Rattus norvegicus Rnf20 – E3 ubiquitin protein ligase [D3ZYQ9]

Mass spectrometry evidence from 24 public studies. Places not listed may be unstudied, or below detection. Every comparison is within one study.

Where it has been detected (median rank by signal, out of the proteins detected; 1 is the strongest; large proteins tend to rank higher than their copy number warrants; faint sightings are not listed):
  INS-1 cells — rank 890 of 5000 (1 study)
  heart primordium — rank 1400 of 7200 (1 study)
  primitive heart tube — rank 1500 of 7100 (1 study)
  R28 cells — rank 1300 of 4200 (1 study)
  PC12 cells — rank 1400 of 3900 (1 study)
  neurointermediate lobe of pituitary — rank 2000 of 7400 (2 studies, 1100 to 2900)
  INS-1E cells — rank 2100 of 6300 (2 studies, 1200 to 2900)
  oligodendrocyte precursor cells — rank 1700 of 3400 (1 study)
  bone marrow mesenchymal stromal cells — rank 2800 of 7300 (1 study)
  cardiomyocytes — rank 2600 of 5500 (1 study)
  heart — rank 3000 of 6700 (1 study)
  NR8383 cells — rank 2900 of 6000 (1 study)
  cultured neuronal cells — rank 3100 of 6300 (1 study)
  thymus — rank 2500 of 3800 (1 study)
  cortical neurons — rank 2700 of 4700 (1 study)
  astrocytes — rank 2500 of 3700 (1 study)
  kidney tubules — rank 3300 of 5900 (1 study)
  liver — rank 3200 of 5200 (2 studies, 1600 to 4700)
  glomerulus — rank 3500 of 6200 (1 study)
  kidney — rank 4700 of 7600 (2 studies, 4100 to 5300)

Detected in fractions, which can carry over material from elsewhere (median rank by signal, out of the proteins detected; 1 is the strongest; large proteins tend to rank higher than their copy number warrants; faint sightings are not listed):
  INS-1E cells, membranes — rank 1800 of 9300 (1 study)

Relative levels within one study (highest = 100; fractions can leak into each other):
  fractions of INS-1E cells: membranes 100, whole 52, cytoplasm 52, nucleus 36

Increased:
  1 day of differentiation vs undifferentiated myoblasts — membrane-enriched fraction of rat L6 myoblast cell line differentiated into myotubes — 1.4-fold (n=3)
  3 days of differentiation vs undifferentiated myoblasts — membrane-enriched fraction of rat L6 myoblast cell line differentiated into myotubes — 1.6-fold (n=3)
  7-day myotubes vs undifferentiated myoblasts — membrane-enriched fraction of rat L6 myoblast cell line differentiated into myotubes — 1.5-fold (n=3)

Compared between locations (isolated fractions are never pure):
  membrane fraction vs total lysate — Rattus norvegicus INS-1E cells — 1.6-fold higher (n=3)
  nucleus vs total lysate — Rattus norvegicus INS-1E cells — 1.5-fold lower (n=3)

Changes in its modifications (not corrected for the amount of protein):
  S138 phosphorylation (D3ZYQ9): myocardial hypertrophy and fibrosis model vs control — rat cardiac cells in an in vitro model of myocardial hypertrophy and fibrosis — 1.7-fold lower (n=3)
  S138 phosphorylation (D3ZYQ9): aripiprazole vs untreated — differentiated rat L6 myotubes — 1.6-fold higher (n=4)
  S522 phosphorylation (D3ZYQ9): aripiprazole vs untreated — differentiated rat L6 myotubes — 4-fold lower (n=4)
  S522 phosphorylation (D3ZYQ9): AICAR and A-769662 vs untreated — differentiated rat L6 myotubes — 2.8-fold lower (n=3)
  S522 phosphorylation (D3ZYQ9): thapsigargin vs untreated — differentiated rat L6 myotubes — 2.8-fold higher (n=4)
  S525 phosphorylation (D3ZYQ9): hyperosmotic stress vs untreated — differentiated rat L6 myotubes — 1.5-fold lower (n=3)